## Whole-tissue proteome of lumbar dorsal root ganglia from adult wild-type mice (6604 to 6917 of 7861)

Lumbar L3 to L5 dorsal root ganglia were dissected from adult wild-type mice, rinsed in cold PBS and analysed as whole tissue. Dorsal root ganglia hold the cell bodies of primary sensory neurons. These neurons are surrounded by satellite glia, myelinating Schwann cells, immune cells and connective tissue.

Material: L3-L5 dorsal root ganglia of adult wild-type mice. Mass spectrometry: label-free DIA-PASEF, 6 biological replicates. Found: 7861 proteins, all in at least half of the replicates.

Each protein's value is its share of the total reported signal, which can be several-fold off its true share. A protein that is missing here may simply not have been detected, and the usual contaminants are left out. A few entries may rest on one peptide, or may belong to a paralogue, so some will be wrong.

rank	gene name	accession	name	abundance (ppm)	seen in
6604	Klhdc4	Q921I2	Kelch domain-containing protein 4	8.9	6/6
6605	Proc	P33587	Vitamin K-dependent protein C	8.9	4/6
6606	Fbxo4	Q8CHQ0	F-box only protein 4	8.9	6/6
6607	Mettl15	Q9DCL4	12S rRNA N(4)-cytidine methyltransferase METTL15	8.9	6/6
6608	Rbm7	Q9CQT2	RNA-binding protein 7	8.9	6/6
6609	Tmem242	Q8VCR3	Transmembrane protein 242	8.9	6/6
6610	Ift172	Q6VH22	Intraflagellar transport protein 172 homolog	8.9	6/6
6611	Ing4	Q8C0D7	Inhibitor of growth protein 4	8.9	4/6
6612	Rc3h1	Q4VGL6	Roquin-1	8.9	6/6
6613	Tmem47	Q9JJG6	Transmembrane protein 47	8.9	4/6
6614	Amigo3	Q8C2S7	Amphoterin-induced protein 3	8.9	6/6
6615	Dyrk1a	Q61214	Dual specificity tyrosine-phosphorylation-regulated kinase 1A	8.9	6/6
6616	Disp2	Q8CIP5	Protein dispatched homolog 2	8.9	6/6
6617	Ifi205a	Q8CGE8	Interferon-activable protein 205-A	8.9	6/6
6618	Rnf10	Q3UIW5	E3 ubiquitin-protein ligase RNF10	8.9	5/6
6619	Mctp2	Q5RJH2	Multiple C2 and transmembrane domain-containing protein 2	8.9	6/6
6620	Man2a1	P27046	Alpha-mannosidase 2	8.9	6/6
6621	Aldh1a7	O35945	Aldehyde dehydrogenase, cytosolic 1	8.8	6/6
6622	Tmem176b	Q9R1Q6	Transmembrane protein 176B	8.8	6/6
6623	Rfc1	P35601	Replication factor C subunit 1	8.8	6/6
6624	Crybg3	Q80W49	Beta/gamma crystallin domain-containing protein 3	8.8	6/6
6625	Atg101	Q9D8Z6	Autophagy-related protein 101	8.8	6/6
6626	Abhd17b	Q7M759	Alpha/beta hydrolase domain-containing protein 17B	8.8	6/6
6627	Esf1	Q3V1V3	ESF1 homolog	8.8	6/6
6628	Arhgef28	P97433	Rho guanine nucleotide exchange factor 28	8.8	6/6
6629	Zmat4	Q8BZ94	Zinc finger matrin-type protein 4	8.8	6/6
6630	Ag2	Q3UPL5	Uncharacterized protein C11orf96 homolog	8.8	5/6
6631	Tm2d2	Q8R0I4	TM2 domain-containing protein 2	8.8	5/6
6632	Map3k7	Q62073	Mitogen-activated protein kinase kinase kinase 7	8.8	6/6
6633	Sft2d3	Q9CSV6	Vesicle transport protein SFT2C	8.8	5/6
6634	Mtrf1	Q8K126	Peptide chain release factor 1, mitochondrial	8.8	5/6
6635	Spen	Q62504	Msx2-interacting protein	8.8	5/6
6636	Myoc	O70624	Myocilin	8.8	5/6
6637	Neurl4	Q5NCX5	Neuralized-like protein 4	8.8	5/6
6638	Apom	Q9Z1R3	Apolipoprotein M	8.8	5/6
6639	Tmem79	Q9D709	Transmembrane protein 79	8.8	4/6
6640	Aar2	Q9D2V5	Protein AAR2 homolog	8.8	6/6
6641	Nol6	Q8R5K4	Nucleolar protein 6	8.8	6/6
6642	Cfap54	Q8C6S9	Cilia- and flagella-associated protein 54	8.8	6/6
6643	Dph7	Q9CYU6	Diphthine methyltransferase	8.8	6/6
6644	Noc2l	Q9WV70	Nucleolar complex protein 2 homolog	8.7	5/6
6645	Rngtt	O55236	mRNA-capping enzyme	8.7	6/6
6646	Hook1	Q8BIL5	Protein Hook homolog 1	8.7	6/6
6647	Ca8	P28651	Carbonic anhydrase-related protein	8.7	6/6
6648	Rdh10	Q8VCH7	Retinol dehydrogenase 10	8.7	6/6
6649	Rnf187	Q8BFX1	E3 ubiquitin-protein ligase RNF187	8.7	6/6
6650	Zc3h4	Q6ZPZ3	Zinc finger CCCH domain-containing protein 4	8.7	6/6
6651	Nat14	Q8BVG8	Probable N-acetyltransferase 14	8.7	6/6
6652	Cd14	P10810	Monocyte differentiation antigen CD14	8.7	6/6
6653	Tsen15	Q8R3W5	tRNA-splicing endonuclease subunit Sen15	8.7	5/6
6654	Gtpbp2	Q3UJK4	GTP-binding protein 2	8.7	5/6
6655	Dcp2	Q9CYC6	m7GpppN-mRNA hydrolase	8.7	5/6
6656	Trip4	Q9QXN3	Activating signal cointegrator 1	8.7	5/6
6657	Cacna1h	O88427	Voltage-dependent T-type calcium channel subunit alpha-1H	8.7	4/6
6658	Med14	A2ABV5	Mediator of RNA polymerase II transcription subunit 14	8.7	6/6
6659	Trmt1l	A2RSY6	tRNA (guanine(27)-N(2))-dimethyltransferase	8.7	6/6
6660	Borcs7	Q9CRC6	BLOC-1-related complex subunit 7	8.7	6/6
6661	Lpcat2	Q8BYI6	Lysophosphatidylcholine acyltransferase 2	8.7	6/6
6662	Cpeb1	P70166	Cytoplasmic polyadenylation element-binding protein 1	8.6	6/6
6663	Ric8b	Q80XE1	Chaperone Ric-8B	8.6	6/6
6664	Prickle2	Q80Y24	Prickle-like protein 2	8.6	6/6
6665	Mospd1	Q8VEL0	Motile sperm domain-containing protein 1	8.6	6/6
6666	Rif1	Q6PR54	Telomere-associated protein RIF1	8.6	5/6
6667	Agmo	Q8BS35	Alkylglycerol monooxygenase	8.6	6/6
6668	H2-DMb1	P35737	Class II histocompatibility antigen, M beta 1 chain	8.6	4/6
6669	Mcm3ap	Q9WUU9	Germinal-center associated nuclear protein	8.6	6/6
6670	Usp26	Q99MX1	Ubiquitin carboxyl-terminal hydrolase 26	8.6	5/6
6671	Lgr4	A2ARI4	Leucine-rich repeat-containing G-protein coupled receptor 4	8.6	5/6
6672	Gpn3	Q9D3W4	GPN-loop GTPase 3	8.6	6/6
6673	Mau2	Q9D2X5	MAU2 chromatid cohesion factor homolog	8.6	6/6
6674	Cdh6	P97326	Cadherin-6	8.6	6/6
6675	Arhgap10	Q6Y5D8	Rho GTPase-activating protein 10	8.6	6/6
6676	Ftsj3	Q9DBE9	pre-rRNA 2'-O-ribose RNA methyltransferase FTSJ3	8.6	6/6
6677	Tmcc1/Tmcc2	Q69ZZ6	Transmembrane and coiled-coil domains protein 1	8.6	6/6
6678	Slc25a15	Q9WVD5	Mitochondrial ornithine transporter 1	8.6	6/6
6679	Cradd	O88843	Death domain-containing protein CRADD	8.6	6/6
6680	Eapp	Q5BU09	E2F-associated phosphoprotein	8.6	6/6
6681	Tbc1d7	Q9D0K0	TBC1 domain family member 7	8.6	6/6
6682	Rrp1b	Q91YK2	Ribosomal RNA processing protein 1 homolog B	8.6	6/6
6683	Dkk3	Q9QUN9	Dickkopf-related protein 3	8.6	6/6
6684	Dcxr	Q91X52	L-xylulose reductase	8.6	6/6
6685	Znf593	Q9DB42	Zinc finger protein 593	8.6	6/6
6686	Svep1	A2AVA0	Sushi, von Willebrand factor type A, EGF and pentraxin domain-containing protein 1	8.6	5/6
6687	Mapk8ip1	Q9WVI9	C-Jun-amino-terminal kinase-interacting protein 1	8.6	6/6
6688	Calcrl	Q9R1W5	Calcitonin gene-related peptide type 1 receptor	8.6	6/6
6689	Brd4	Q9ESU6	Bromodomain-containing protein 4	8.6	6/6
6690	Ror2	Q9Z138	Tyrosine-protein kinase transmembrane receptor ROR2	8.6	5/6
6691	Gemin6	Q9CX53	Gem-associated protein 6	8.6	6/6
6692	Grm7	Q68ED2	Metabotropic glutamate receptor 7	8.6	6/6
6693	Cwf19l1	Q8CI33	CWF19-like protein 1	8.6	6/6
6694	Bap18	Bap18		8.6	6/6
6695	Ubap1	Q8BH48	Ubiquitin-associated protein 1	8.6	6/6
6696	Kptn	Q8VCX6	KICSTOR complex protein kaptin	8.5	6/6
6697	Gle1	Q8R322	mRNA export factor GLE1	8.5	6/6
6698	Klhl11	Q8CE33	Kelch-like protein 11	8.5	6/6
6699	Nek3	Q9R0A5	Serine/threonine-protein kinase Nek3	8.5	5/6
6700	Chchd7	Q8K2Q5	Coiled-coil-helix-coiled-coil-helix domain-containing protein 7	8.5	6/6
6701	Rusc1	Q8BG26	AP-4 complex accessory subunit RUSC1	8.5	6/6
6702	Scyl3	Q9DBQ7	Protein-associating with the carboxyl-terminal domain of ezrin	8.5	6/6
6703	Sned1	Q70E20	Sushi, nidogen and EGF-like domain-containing protein 1	8.5	6/6
6704	Togaram1	Q6A070	TOG array regulator of axonemal microtubules protein 1	8.5	6/6
6705	Jpt2	Q6PGH2	Jupiter microtubule associated homolog 2	8.5	6/6
6706	Bag4	Q8CI61	BAG family molecular chaperone regulator 4	8.5	6/6
6707	Gpc3	Q8CFZ4	Glypican-3	8.5	6/6
6708	Pou4f1	P17208	POU domain, class 4, transcription factor 1	8.5	6/6
6709	Fam174a	Q9D3L0	Membrane protein FAM174A	8.5	6/6
6710	Mgat4a	Q812G0	Alpha-1,3-mannosyl-glycoprotein 4-beta-N-acetylglucosaminyltransferase A	8.5	6/6
6711	Nradd	Q8CJ26	Death domain-containing membrane protein NRADD	8.5	6/6
6712	Flvcr1	B2RXV4	Choline/ethanolamine transporter FLVCR1	8.5	6/6
6713	Rbbp6	P97868	E3 ubiquitin-protein ligase RBBP6	8.5	6/6
6714	Rit1	P70426	GTP-binding protein Rit1	8.5	6/6
6715	Palm3	A2TJV2	Paralemmin-3	8.5	6/6
6716	Trak1	Q6PD31	Trafficking kinesin-binding protein 1	8.5	6/6
6717	Znf592	Q8BHZ4	Zinc finger protein 592	8.5	6/6
6718	Traf7	Q922B6	E3 ubiquitin-protein ligase TRAF7	8.5	6/6
6719	Pde2a	Q922S4	cGMP-dependent 3',5'-cyclic phosphodiesterase	8.5	6/6
6720	Ankzf1	Q80UU1	tRNA endonuclease ANKZF1	8.4	6/6
6721	Mief1	Q8BGV8	Mitochondrial dynamics protein MID51	8.4	6/6
6722	Cblb	Q3TTA7	E3 ubiquitin-protein ligase CBL-B	8.4	6/6
6723	Rsrp1	Q3UC65	Arginine/serine-rich protein 1	8.4	4/6
6724	Mllt11	P97783	Protein AF1q	8.4	4/6
6725	Dagla	Q6WQJ1	Diacylglycerol lipase-alpha	8.4	6/6
6726	Eln	P54320	Elastin	8.4	6/6
6727	N6amt1	N6amt1		8.4	6/6
6728	Gpr180	Q8BPS4	Integral membrane protein GPR180	8.4	5/6
6729	St8sia1	Q64687	Alpha-N-acetylneuraminide alpha-2,8-sialyltransferase	8.4	6/6
6730	Rnf220	Q6PDX6	E3 ubiquitin-protein ligase Rnf220	8.4	6/6
6731	Hps3	Q91VB4	BLOC-2 complex member HPS3	8.4	6/6
6732	Arhgap21	Q6DFV3	Rho GTPase-activating protein 21	8.4	6/6
6733	Ankrd27	Q3UMR0	Ankyrin repeat domain-containing protein 27	8.4	6/6
6734	Flrt3	Q8BGT1	Leucine-rich repeat transmembrane protein FLRT3	8.4	6/6
6735	Ints10	Q8K2A7	Integrator complex subunit 10	8.4	6/6
6736	Pglyrp2	Q8VCS0	N-acetylmuramoyl-L-alanine amidase	8.4	6/6
6737	Gas2l1	Q8JZP9	GAS2-like protein 1	8.4	6/6
6738	Sdhaf1	Q3U276	Succinate dehydrogenase assembly factor 1, mitochondrial	8.3	5/6
6739	Kdm3a/Kdm3b	Q6PCM1	Lysine-specific demethylase 3A	8.3	6/6
6740	Med20	Q9R0X0	Mediator of RNA polymerase II transcription subunit 20	8.3	6/6
6741	Pbx1	P41778	Pre-B-cell leukemia transcription factor 1	8.3	6/6
6742	Kif1c	O35071	Kinesin-like protein KIF1C	8.3	5/6
6743	Helz	Q6DFV5	Probable helicase with zinc finger domain	8.3	6/6
6744	Usp40	Q8BWR4	Ubiquitin carboxyl-terminal hydrolase 40	8.3	6/6
6745	Slc4a10	Q5DTL9	Sodium-driven chloride bicarbonate exchanger	8.3	6/6
6746	Slc39a11	Q8BWY7	Zinc transporter ZIP11	8.3	6/6
6747	Slc12a6	Q924N4	Solute carrier family 12 member 6	8.3	6/6
6748	Chst14	Q80V53	Carbohydrate sulfotransferase 14	8.3	5/6
6749	Slc8a2	Q8K596	Sodium/calcium exchanger 2	8.3	6/6
6750	Ten1	Q9D7K2	CST complex subunit TEN1	8.3	5/6
6751	Sting1	Q3TBT3	Stimulator of interferon genes protein	8.3	6/6
6752	Ahi1	Q8K3E5	Jouberin	8.3	6/6
6753	Runx1	Q03347	Runt-related transcription factor 1	8.3	6/6
6754	Dnajc18	Q9CZJ9	DnaJ homolog subfamily C member 18	8.3	6/6
6755	Arhgap6	O54834	Rho GTPase-activating protein 6	8.3	6/6
6756	Ecd	Q9CS74	Protein ecdysoneless homolog	8.3	4/6
6757	Metap1d	Q9CPW9	Methionine aminopeptidase 1D, mitochondrial	8.3	6/6
6758	Ppp1r13l	Q5I1X5	RelA-associated inhibitor	8.3	3/6
6759	Iqsec2	Q5DU25	IQ motif and SEC7 domain-containing protein 2	8.3	6/6
6760	Pwp2	Q8BU03	Periodic tryptophan protein 2 homolog	8.3	6/6
6761	Lrrc8b	Q5DU41	Volume-regulated anion channel subunit LRRC8B	8.3	6/6
6762	Dhx8	A2A4P0	ATP-dependent RNA helicase DHX8	8.3	6/6
6763	Igf1r	Q60751	Insulin-like growth factor 1 receptor	8.2	6/6
6764	Scn1b	P97952	Sodium channel regulatory subunit beta-1	8.2	6/6
6765	Ptcd1	Q8C2E4	Pentatricopeptide repeat-containing protein 1, mitochondrial	8.2	6/6
6766	Pop4	Q9CR08	Ribonuclease P protein subunit p29	8.2	6/6
6767	Laptm4a	Q60961	Lysosomal-associated transmembrane protein 4A	8.2	5/6
6768	Ppp2r1b	Q7TNP2	Serine/threonine-protein phosphatase 2A 65 kDa regulatory subunit A beta isoform	8.2	6/6
6769	Kcnip3	Kcnip3		8.2	5/6
6770	Tspan13	Q9D8C2	Tetraspanin-13	8.2	6/6
6771	Rrp15	Q9CYX7	RRP15-like protein	8.2	6/6
6772	Actr8	Q8R2S9	Actin-related protein 8	8.2	6/6
6773	Mettl21A	Q9CQL0	Protein N-lysine methyltransferase METTL21A	8.2	6/6
6774	Castor2	Q8CAB8	Cytosolic arginine sensor for mTORC1 subunit 2	8.2	6/6
6775	Sppl3	Q9CUS9	Signal peptide peptidase-like 3	8.2	6/6
6776	Rnf41	Q8BH75	E3 ubiquitin-protein ligase NRDP1	8.2	5/6
6777	Ncor1	Q60974	Nuclear receptor corepressor 1	8.2	6/6
6778	Ccdc137	Q8R0K4	Coiled-coil domain-containing protein 137	8.2	6/6
6779	Gdpd5	Q640M6	Glycerophosphodiester phosphodiesterase domain-containing protein 5	8.2	5/6
6780	Tp53bp2	Q8CG79	Apoptosis-stimulating of p53 protein 2	8.2	6/6
6781	Nectin1	Q9JKF6	Nectin-1	8.2	6/6
6782	Znf385b	Q8BXJ8	Zinc finger protein 385B	8.2	6/6
6783	Cacna1a	P97445	Voltage-dependent P/Q-type calcium channel subunit alpha-1A	8.2	6/6
6784	Wdr46	Q9Z0H1	WD repeat-containing protein 46	8.1	6/6
6785	Acacb	E9Q4Z2	Acetyl-CoA carboxylase 2	8.1	6/6
6786	Commd6	Q3V4B5	COMM domain-containing protein 6	8.1	6/6
6787	Cep41	Q99NF3	Centrosomal protein of 41 kDa	8.1	6/6
6788	Gpr37	Q9QY42	Prosaposin receptor GPR37	8.1	5/6
6789	Atp13a2	Q9CTG6	Polyamine-transporting ATPase 13A2	8.1	6/6
6790	Gpatch1	Q9DBM1	G patch domain-containing protein 1	8.1	5/6
6791	Ppfibp2	O35711	Liprin-beta-2	8.1	6/6
6792	Ngef	Q8CHT1	Ephexin-1	8.1	6/6
6793	Irak4	Q8R4K2	Interleukin-1 receptor-associated kinase 4	8.1	6/6
6794	Dgkq	Q6P5E8	Diacylglycerol kinase theta	8.1	6/6
6795	Ube2w	Q8VDW4	Ubiquitin-conjugating enzyme E2 W	8.1	5/6
6796	Tma16	Q9CR02	Translation machinery-associated protein 16	8.1	5/6
6797	Pusl1	A2ADA5	tRNA pseudouridine synthase-like 1	8.1	6/6
6798	Rpp38	Q80UU2	Ribonuclease P protein subunit p38	8.1	6/6
6799	Snx8	Q8CFD4	Sorting nexin-8	8.1	6/6
6800	Znf148	Q61624	Zinc finger protein 148	8.1	6/6
6801	Marveld1	Q7TQJ1	MARVEL domain-containing protein 1	8.1	5/6
6802	Fem1aa	Q9Z2G1	Protein fem-1 homolog A-A	8.1	6/6
6803	Pla2g6	P97819	85/88 kDa calcium-independent phospholipase A2	8.1	6/6
6804	Cbll1	Q9JIY2	E3 ubiquitin-protein ligase Hakai	8	6/6
6805	Ttll5	Q8CHB8	Tubulin polyglutamylase TTLL5	8	6/6
6806	Dck	P43346	Deoxycytidine kinase	8	6/6
6807	Plpp7	Q91WB2	Inactive phospholipid phosphatase 7	8	6/6
6808	Rasgrp1	Q9Z1S3	RAS guanyl-releasing protein 1	8	6/6
6809	Tdg	P56581	G/T mismatch-specific thymine DNA glycosylase	8	6/6
6810	Ndufa3	Q9CQ91	NADH dehydrogenase [ubiquinone] 1 alpha subcomplex subunit 3	8	6/6
6811	N4bp1	Q6A037	NEDD4-binding protein 1	8	6/6
6812	Syt5	Q9R0N5	Synaptotagmin-5	8	6/6
6813	Vps13b	Q80TY5	Intermembrane lipid transfer protein VPS13B	8	6/6
6814	Scn3b	Q8BHK2	Sodium channel regulatory subunit beta-3	8	5/6
6815	Loxl3	Q9Z175	Lysyl oxidase homolog 3	8	5/6
6816	Ccdc160	Q3UYG1	Coiled-coil domain-containing protein 160	8	5/6
6817	Smoc1	Q8BLY1	SPARC-related modular calcium-binding protein 1	8	6/6
6818	Nom1	Q3UFM5	Nucleolar MIF4G domain-containing protein 1	8	6/6
6819	Mid1	O70583	E3 ubiquitin-protein ligase Midline-1	8	6/6
6820	Zer1	Q80ZJ6	Protein zer-1 homolog	8	6/6
6821	C1galt1c1	Q9JMG2	C1GALT1-specific chaperone 1	8	6/6
6822	Ptprn	Q60673	Receptor-type tyrosine-protein phosphatase-like N	8	6/6
6823	Casp12	O08736	Caspase-12	8	6/6
6824	Mbd1	Q9Z2E2	Methyl-CpG-binding domain protein 1	8	6/6
6825	Dvl1	P51141	Segment polarity protein dishevelled homolog DVL-1	8	6/6
6826	Nhlrc3	Q8CCH2	NHL repeat-containing protein 3	8	6/6
6827	Etnppl	Q8BWU8	Ethanolamine-phosphate phospho-lyase	7.9	5/6
6828	Gpn2	Q8VEJ1	GPN-loop GTPase 2	7.9	3/6
6829	Sat2	Q6P8J2	Thialysine N-epsilon-acetyltransferase	7.9	6/6
6830	Rxrb	P28704	Retinoic acid receptor RXR-beta	7.9	6/6
6831	Tm6sf1	P58749	Transmembrane 6 superfamily member 1	7.9	5/6
6832	Dennd5a	Q6PAL8	DENN domain-containing protein 5A	7.9	6/6
6833	Kcnc1	P15388	Voltage-gated potassium channel KCNC1	7.9	6/6
6834	Pde4d	Q01063	3',5'-cyclic-AMP phosphodiesterase 4D	7.9	6/6
6835	Ift81	O35594	Intraflagellar transport protein 81 homolog	7.9	5/6
6836	Cacna1c	Q01815	Voltage-dependent L-type calcium channel subunit alpha-1C	7.9	6/6
6837	Ighv3-6	P18531	Ig heavy chain V region 3-6	7.9	6/6
6838	Gtf2e2	Q9D902	General transcription factor IIE subunit 2	7.9	6/6
6839	Ncoa1	P70365	Nuclear receptor coactivator 1	7.9	6/6
6840	Plscr2	Q9DCW2	Phospholipid scramblase 2	7.9	5/6
6841	Ahr	Ahr		7.9	6/6
6842	Eps8l2	Q99K30	Epidermal growth factor receptor kinase substrate 8-like protein 2	7.9	6/6
6843	Sema4f	Q9Z123	Semaphorin-4F	7.9	6/6
6844	Med30	Q9CQI9	Mediator of RNA polymerase II transcription subunit 30	7.9	5/6
6845	Mppe1	Q80XL7	Metallophosphoesterase 1	7.9	5/6
6846	Grip1	Q925T6	Glutamate receptor-interacting protein 1	7.9	6/6
6847	Pycard	Q9EPB4	Apoptosis-associated speck-like protein containing a CARD	7.8	6/6
6848	Zdhhc2	P59267	Palmitoyltransferase ZDHHC2	7.8	6/6
6849	Rims2	Q9EQZ7	Regulating synaptic membrane exocytosis protein 2	7.8	6/6
6850	Tsen34	Q8BMZ5	tRNA-splicing endonuclease subunit Sen34	7.8	6/6
6851	Aasdhppt	Q9CQF6	L-aminoadipate-semialdehyde dehydrogenase-phosphopantetheinyl transferase	7.8	6/6
6852	Ddx54	Q8K4L0	ATP-dependent RNA helicase DDX54	7.8	6/6
6853	Foxo1	Q9R1E0	Forkhead box protein O1	7.8	6/6
6854	Paqr8	Q80ZE5	Membrane progestin receptor beta	7.8	6/6
6855	Polr3c	Q9D483	DNA-directed RNA polymerase III subunit RPC3	7.8	6/6
6856	Rbm15b	Q6PHZ5	Putative RNA-binding protein 15B	7.8	6/6
6857	Mfsd3	Q5U419	Major facilitator superfamily domain-containing protein 3	7.8	6/6
6858	Znf687	Q9D2D7	Zinc finger protein 687	7.8	6/6
6859	Samd14	Q8K070	Sterile alpha motif domain-containing protein 14	7.8	6/6
6860	Htr3a	P23979	5-hydroxytryptamine receptor 3A	7.8	6/6
6861	Bloc1s3	Q5U5M8	Biogenesis of lysosome-related organelles complex 1 subunit 3	7.8	6/6
6862	Llph	Q9D945	Protein LLP homolog	7.8	6/6
6863	Fggy	A2AJL3	FGGY carbohydrate kinase domain-containing protein	7.8	5/6
6864	Cptp	Q8BS40	Ceramide-1-phosphate transfer protein	7.7	6/6
6865	Ift74	Q8BKE9	Intraflagellar transport protein 74 homolog	7.7	6/6
6866	Suds3	Q8BR65	Sin3 histone deacetylase corepressor complex component SDS3	7.7	6/6
6867	Rftn1	Q6A0D4	Raftlin	7.7	6/6
6868	Elac1	Q8VEB6	Zinc phosphodiesterase ELAC protein 1	7.7	6/6
6869	Bhlhb9	Bhlhb9		7.7	5/6
6870	Cic	Q924A2	Protein capicua homolog	7.7	5/6
6871	Lrp4	Q8VI56	Low-density lipoprotein receptor-related protein 4	7.7	6/6
6872	Tmem62	Q8BXJ9	Transmembrane protein 62	7.7	6/6
6873	Pip5k1a	P70182	Phosphatidylinositol 4-phosphate 5-kinase type-1 alpha	7.7	6/6
6874	Slc35c1	Q8BLX4	GDP-fucose transporter 1	7.7	4/6
6875	Ptrh1	Q8BW00	Probable peptidyl-tRNA hydrolase	7.7	6/6
6876	Tpd52l1	O54818	Tumor protein D53	7.7	6/6
6877	Akr1c13	Q8VC28	Aldo-keto reductase family 1 member C13	7.7	6/6
6878	Snip1	Q8BIZ6	Smad nuclear-interacting protein 1	7.7	6/6
6879	Exosc10	P56960	Exosome complex component 10	7.7	6/6
6880	Tti1	Q91V83	TELO2-interacting protein 1 homolog	7.7	6/6
6881	Abhd17a	Q99JW1	Alpha/beta hydrolase domain-containing protein 17A	7.6	4/6
6882	Ckmt2	Q6P8J7	Creatine kinase S-type, mitochondrial	7.6	6/6
6883	Apc	Q61315	Adenomatous polyposis coli protein	7.6	6/6
6884	Cib1	Q9Z0F4	Calcium and integrin-binding protein 1	7.6	6/6
6885	Tbc1d2b	Q3U0J8	TBC1 domain family member 2B	7.6	6/6
6886	Trex1	Q91XB0	Three-prime repair exonuclease 1	7.6	4/6
6887	Pdgfra	P26618	Platelet-derived growth factor receptor alpha	7.6	5/6
6888	Psme3ip1	Q91WE2	PSME3-interacting protein	7.6	6/6
6889	Itga2b	Q9QUM0	Integrin alpha-IIb	7.6	6/6
6890	Pigo	Q9JJI6	GPI ethanolamine phosphate transferase 3, catalytic subunit	7.6	6/6
6891	Slc11a2	P49282	Natural resistance-associated macrophage protein 2	7.5	6/6
6892	Aatf	Q9JKX4	Protein AATF	7.5	6/6
6893	Spred1	Q924S8	Sprouty-related, EVH1 domain-containing protein 1	7.5	6/6
6894	Gtf2h3	Q8VD76	General transcription factor IIH subunit 3	7.5	6/6
6895	Tp53rk	Tp53rk		7.5	6/6
6896	Usp34	Q6ZQ93	Ubiquitin carboxyl-terminal hydrolase 34	7.5	6/6
6897	St6gal1	Q64685	Beta-galactoside alpha-2,6-sialyltransferase 1	7.5	6/6
6898	Rpap1	Q80TE0	RNA polymerase II-associated protein 1	7.5	6/6
6899	Elovl6	Q920L5	Very long chain fatty acid elongase 6	7.5	5/6
6900	Rtn4rl2	Q7M6Z0	Reticulon-4 receptor-like 2	7.5	6/6
6901	Ppm1j	Q149T7	Protein phosphatase 1J	7.5	6/6
6902	Xaf1	Q5NBU8	XIAP-associated factor 1	7.5	6/6
6903	Gabra2	P26048	Gamma-aminobutyric acid receptor subunit alpha-2	7.5	6/6
6904	Cdc26	Q99JP4	Anaphase-promoting complex subunit CDC26	7.5	6/6
6905	Pwp1	Q99LL5	Periodic tryptophan protein 1 homolog	7.5	6/6
6906	Arg2	O08691	Arginase-2, mitochondrial	7.5	6/6
6907	Apba3	O88888	Amyloid-beta A4 precursor protein-binding family A member 3	7.5	5/6
6908	Utp11	Q9CZJ1	Probable U3 small nucleolar RNA-associated protein 11	7.5	5/6
6909	Mto1	Q923Z3	5-taurinomethyluridine-[tRNA] synthase subunit MTO1, mitochondrial	7.5	6/6
6910	Arhgef16	Q3U5C8	Rho guanine nucleotide exchange factor 16	7.5	5/6
6911	Hdac8	Q8VH37	Histone deacetylase 8	7.5	4/6
6912	Cacnb1	Q8R3Z5	Voltage-dependent L-type calcium channel subunit beta-1	7.5	6/6
6913	Ugt1a7	Q6ZQM8	UDP-glucuronosyltransferase 1A7	7.5	4/6
6914	Plxdc1	Q91ZV7	Plexin domain-containing protein 1	7.4	6/6
6915	Cdk4	P30285	Cyclin-dependent kinase 4	7.4	6/6
6916	Rcl1	Q9JJT0	RNA 3'-terminal phosphate cyclase-like protein	7.4	6/6
6917	Trmt6	Q8CE96	tRNA (adenine(58)-N(1))-methyltransferase non-catalytic subunit TRM6	7.4	6/6